Title: Mus musculus Atp2a1 – Sarcoplasmic/endoplasmic reticulum calcium ATPase 1

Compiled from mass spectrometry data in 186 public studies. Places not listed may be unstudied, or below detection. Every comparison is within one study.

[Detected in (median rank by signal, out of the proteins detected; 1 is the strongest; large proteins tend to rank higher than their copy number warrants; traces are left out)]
muscle | rank 3 of 3500 (3 studies, 3 to 11)
diaphragm | rank 4 of 6100 (1 study)
extensor digitorum longus muscle | rank 4 of 3400 (2 studies, 3 to 4)
triceps brachii muscle | rank 4 of 2000 (1 study)
flexor digitorum brevis muscle | rank 4 of 1700 (1 study)
rectus femoris muscle | rank 6 of 2700 (1 study)
quadriceps muscle | rank 8 of 3100 (3 studies, 5 to 19)
skeletal muscle | rank 8 of 3000 (18 studies, middle half 4 to 18)
gastrocnemius muscle | rank 10 of 2300 (8 studies, middle half 8 to 14)
tibialis anterior muscle | rank 10 of 1900 (4 studies, 6 to 18)
muscle-tendon junction | rank 20 of 3400 (1 study)
soleus muscle | rank 19 of 2700 (9 studies, middle half 16 to 28)
skeletal muscle fibers | rank 17 of 1500 (3 studies)
C2C12 myotubes | rank 64 of 3700 (4 studies, 13 to 550)
back skin dermis | rank 88 of 1900 (1 study)
back skin | rank 140 of 3600 (1 study)
bone marrow | rank 180 of 4400 (4 studies, 140 to 190)
muscle stem cells | rank 230 of 5900 (2 studies, 30 to 440)
brown adipose tissue | rank 200 of 4000 (10 studies, middle half 130 to 460)
forepaw | rank 180 of 3500 (1 study)
neuroblastoma tumor | rank 310 of 8200 (2 studies, 270 to 340)
tendon | rank 220 of 3000 (2 studies, 34 to 410)
pelvis | rank 360 of 6100 (1 study)
forearm bone | rank 380 of 6400 (1 study)
kidney glomerulus | rank 470 of 8800 (1 study)
humerus | rank 90 of 240 (1 study)
skin | rank 300 of 2600 (3 studies, 72 to 660)
lineage-negative bone marrow cells | rank 410 of 4000 (1 study)
feces (microbial community with Mus musculus) | rank 68 of 100 (1 study)
pancreas | rank 500 of 4800 (2 studies, 470 to 540)
skeletal muscle endothelial cells | rank 210 of 810 (1 study)
colon (Mus musculus with Citrobacter rodentium) | rank 540 of 4700 (1 study)
J774A.1 cells | rank 170 of 430 (1 study)
colon | rank 640 of 6100 (4 studies, 100 to 4700)
thymus | rank 750 of 7900 (2 studies, 640 to 870)
J774A.1 cells (Mus musculus with Mycobacterium smegmatis) | rank 190 of 430 (1 study)
plantaris muscle | rank 160 of 300 (1 study)
carotid artery | rank 180 of 300 (1 study)
prostate | rank 690 of 3100 (2 studies, 150 to 1200)
mammary xenograft tumor (Homo sapiens with Mus musculus) | rank 1200 of 8100 (1 study)
adipose tissue | rank 1100 of 6500 (1 study)
cardiomyocytes | rank 1200 of 5500 (3 studies, 250 to 1300)
epididymal white adipose tissue | rank 950 of 3400 (2 studies, 580 to 1300)
sciatic nerve | rank 1300 of 5800 (2 studies, 700 to 1900)
submandibular gland | rank 1100 of 3600 (1 study)
frontal cortex | rank 1200 of 4200 (1 study)
peritoneal exudate cells | rank 1300 of 4700 (1 study)
liver | rank 1400 of 4900 (25 studies, middle half 970 to 1700)
tail tendon | rank 980 of 2300 (1 study)
feces | rank 660 of 990 (1 study)
femur | rank 1700 of 6200 (1 study)
blood plasma | rank 880 of 1600 (2 studies, 230 to 1500)
nucleus accumbens | rank 840 of 1500 (1 study)
lung | rank 1800 of 6300 (9 studies, middle half 1400 to 2000)
AML cells | rank 1800 of 5600 (1 study)
cortical GFP-negative cells | rank 1600 of 3900 (2 studies, 1400 to 1800)
subcutaneous adipose tissue | rank 2100 of 6200 (2 studies, 76 to 4100)
heart left ventricle | rank 1600 of 3700 (2 studies, 740 to 2500)
primary myoblasts | rank 2000 of 5000 (2 studies, 890 to 3100)
right ventricle | rank 2000 of 4900 (1 study)
mesangial cells | rank 1700 of 3500 (1 study)
peripheral nerve | rank 1700 of 2900 (1 study)
muscle satellite cells | rank 1600 of 2700 (1 study)
circle of Willis | rank 2000 of 4000 (1 study)
peritoneal mast cells | rank 2200 of 4700 (1 study)
glomerular endothelial cells | rank 2100 of 4000 (1 study)
podocytes | rank 1900 of 3500 (1 study)
left atrium | rank 2500 of 5500 (1 study)
sublingual gland | rank 2200 of 3900 (1 study)
CD8+ T cells | rank 3000 of 7100 (4 studies, 850 to 4100)
bone marrow neutrophils | rank 2100 of 3400 (1 study)
subcutaneous white adipose tissue | rank 2800 of 6100 (3 studies, 680 to 3000)
intestine | rank 2800 of 4500 (1 study)
bone marrow pro/pre-B cells | rank 2800 of 4200 (1 study)
spinal cord | rank 3300 of 5300 (2 studies, 2200 to 4400)
intestinal epithelial cells | rank 4100 of 7300 (1 study)
neural retina | rank 3500 of 5300 (1 study)
stomach | rank 4600 of 7700 (1 study)
glomeruli | rank 6500 of 9700 (1 study)

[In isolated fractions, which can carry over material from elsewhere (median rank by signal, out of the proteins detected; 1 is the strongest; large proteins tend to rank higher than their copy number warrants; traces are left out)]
skeletal muscle, integral membranes | rank 1 of 1100 (1 study)
gastrocnemius muscle, soluble fraction | rank 5 of 4300 (1 study)
skeletal muscle, soluble fraction | rank 7 of 3100 (1 study)
skeletal muscle, cytosol | rank 8 of 1500 (1 study)
skeletal muscle, myofibrillar fraction | rank 7 of 1100 (1 study)
triceps brachii muscle, myofibrillar fraction | rank 11 of 460 (1 study)
skeletal muscle, insoluble fraction | rank 24 of 1800 (1 study)
triceps brachii muscle, soluble fraction | rank 17 of 720 (1 study)
bone marrow, membranes | rank 87 of 8500 (1 study)
primary myoblasts, cytoplasm | rank 80 of 3800 (1 study)
lung, extracellular vesicles | rank 91 of 2600 (1 study)
urinary bladder, integral membranes | rank 83 of 1800 (1 study)
blood plasma, extracellular vesicles | rank 55 of 670 (1 study)
sciatic nerve, myelin | rank 68 of 1000 (1 study)
skeletal muscle, mitochondria | rank 60 of 680 (2 studies, 51 to 70)
tail tendon, high salt/SDS extract | rank 110 of 1100 (1 study)
spleen, integral membranes | rank 200 of 2200 (1 study)
striatum, synaptosomes | rank 380 of 7800 (1 study)
brown adipose tissue, mitochondria | rank 240 of 2900 (2 studies, 180 to 300)
lung, integral membranes | rank 230 of 2200 (1 study)
intestine, integral membranes | rank 240 of 1900 (1 study)
tail tendon, soluble fraction | rank 380 of 2600 (1 study)
forebrain, integral membranes | rank 420 of 1900 (1 study)
liver, membranes | rank 620 of 3500 (1 study)
brain, mitochondria | rank 590 of 3100 (1 study)
lung, nuclear extract | rank 1100 of 7400 (1 study)

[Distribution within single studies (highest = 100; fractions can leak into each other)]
left atrium 100, right atrium 20, left ventricle 10, right ventricle 5
skeletal muscle 100, liver 9, heart 8, telencephalon 7, down to cerebellum 7
lung 100
muscle-tendon junction 100, skeletal muscle 95, tendon 41
skeletal muscle 100, bone marrow 4, subcutaneous white adipose tissue 1, lung 1

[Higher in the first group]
splenic CD23+ B cells from mice, purified and stimulated in vitro; TLR9 ligand added vs none, in wild-type B cells stimulated with anti-IgM and anti-CD40: 1.9-fold (n=4)
splenic CD23+ B cells from mice, purified and stimulated in vitro; TLR9 ligand added vs none, in Rock1 knockout B cells stimulated with anti-IgM and anti-CD40: 1.7-fold (n=4)
C2C12 mouse myoblast cells; Zbed6 knockout vs wild type: 7-fold
primary myoblasts isolated from mouse gastrocnemius muscle and expanded in culture; ERK inhibitor (24 h) vs DMSO: 7-fold (n=3)

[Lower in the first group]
B cells purified from lymph nodes of adult C57BL/6 mice; anti-CD40 (40 h) vs naive: 2.1-fold (n=3)
B cells purified from lymph nodes of adult C57BL/6 mice; anti-IgM (40 h) vs naive: quantified only in naive (n=3)
biceps femoris muscle of young mice; voluntary wheel running vs sedentary, female mice at ZT4: 1.5-fold (n=3)
C2C12 mouse myotubes; T-cadherin siRNA vs control siRNA: 1.8-fold (n=4)
C2C12 mouse myotubes; sorafenib vs DMSO: 3.2-fold (n=3)
gastrocnemius muscle of adult male mice; COX10 knockout vs wild type: 2.6-fold (n=3)
immortalized mouse macrophages (wild type); LPS (6 h) vs untreated: 3.6-fold (n=3)
right ventricle of adult mice; chronic hypoxia vs standard chow diet (normoxia): 4.5-fold (n=4)
skeletal muscle of C57BL/6N mice; CAG-TFAM overexpression vs control: 2.9-fold (n=4)
back skin of adult mice; imiquimod with vehicle gel vs vehicle gel only: 1.5-fold (n=6)

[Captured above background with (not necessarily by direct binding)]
BiCAP GFP-trap pull-downs of FAM134B1-Venus fragment complexes from C2C12 myotubes; doxycycline-induced V2 complementation vs no doxycycline: 3.7-fold (n=4)
BiCAP GFP-trap pull-downs of FAM134B1-Venus fragment complexes from C2C12 myotubes; FAM134B1/FAM134B2 complex pull-down vs uninduced control: 4.7-fold (n=4)
pull-downs with recombinant human FLNc domains from lysates of differentiated mouse C2 myotubes; FLNc d18-21 pull-down vs FLNc d1-3 pull-down: 5.6-fold (n=5)
sciatic nerve axoplasm of mice, pulled down with biotinylated RNA; B2 SINE 5' fragment RNA pull-down vs biotin-only pull-down: 2.8-fold (n=3)
streptavidin pull-downs from sternocleidomastoid muscle of biotin-injected mice; neurofascin-155-TurboID proximity labelling vs no-TurboID control: 3.3-fold (n=2)

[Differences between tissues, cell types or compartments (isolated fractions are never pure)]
Mus musculus; GFP-positive interneurons vs GFP-negative cells, both sham: 2-fold higher (n=6)
Mus musculus; heart vs skeletal muscle: 13-fold lower (n=4)
heart tissue of mice; left atrium vs left ventricle: 9.3-fold higher (n=3)
Mus musculus; lung vs kidney: quantified only in lung (n=3)
Mus musculus; sorted mast cells vs total peritoneal exudate cells: 2-fold lower (n=6)
myosin-heavy-chain-immunolabeled, laser-microdissected skeletal muscle fibers from soleus and tibialis anterior of wild-type mice; type IIb vs type I fibers: 4.2-fold higher (n=15)
myosin-heavy-chain-immunolabeled, laser-microdissected skeletal muscle fibers from soleus and tibialis anterior of wild-type mice; type IIx vs type I fibers: 2.8-fold higher (n=13)
soleus muscle of mice, dissected into parts; tendon vs central muscle: 2.2-fold lower (n=4)

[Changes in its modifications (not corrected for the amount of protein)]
K128 ubiquitylation (GlyGly on lysine) (Q8R429): tibialis anterior muscle of adult C57BL/6 mice electroporated with plasmid; MuRF1 overexpression vs empty vector control: 2.7-fold lower (n=4)
K252 ubiquitylation (GlyGly on lysine) (Q8R429): tibialis anterior muscle of adult C57BL/6 mice electroporated with plasmid; MuRF1 overexpression vs empty vector control: 1.7-fold lower (n=4)
K365 ubiquitylation (GlyGly on lysine) (Q8R429): tibialis anterior muscle of adult C57BL/6 mice electroporated with plasmid; MuRF1 overexpression vs empty vector control: 3.8-fold lower (n=4)
K397 ubiquitylation (GlyGly on lysine) (Q8R429): tibialis anterior muscle of adult C57BL/6 mice electroporated with plasmid; MuRF1 overexpression vs empty vector control: 2.1-fold lower (n=4)
K511 ubiquitylation (GlyGly on lysine) (Q8R429): tibialis anterior muscle of adult C57BL/6 mice electroporated with plasmid; MuRF1 overexpression vs empty vector control: 3.3-fold lower (n=4)
K572 ubiquitylation (GlyGly on lysine) (Q8R429): tibialis anterior muscle of adult C57BL/6 mice electroporated with plasmid; MuRF1 overexpression vs empty vector control: 1.8-fold lower (n=4)
K686 ubiquitylation (GlyGly on lysine) (Q8R429): tibialis anterior muscle of adult C57BL/6 mice electroporated with plasmid; MuRF1 overexpression vs empty vector control: 2.1-fold lower (n=4)
K7 ubiquitylation (GlyGly on lysine) (Q8R429): tibialis anterior muscle of adult C57BL/6 mice electroporated with plasmid; MuRF1 overexpression vs empty vector control: 2-fold lower (n=4)
K713 ubiquitylation (GlyGly on lysine) (Q8R429): tibialis anterior muscle of adult C57BL/6 mice electroporated with plasmid; MuRF1 overexpression vs empty vector control: 2.8-fold lower (n=4)